== VIT_18s0001g12690 NmrA-like domain-containing protein, Vitis vinifera ==

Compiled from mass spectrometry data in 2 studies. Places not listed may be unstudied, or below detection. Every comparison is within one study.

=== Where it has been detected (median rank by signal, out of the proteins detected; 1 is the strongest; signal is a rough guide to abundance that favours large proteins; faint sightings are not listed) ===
- leaf petiole (Vitis vinifera with Grapevine red blotch virus) | #91 of 4000 (1 study)
- leaf petiole | #110 of 3900 (1 study)
- berry skin (Vitis vinifera with Vitis labrusca) | #540 of 820 (1 study)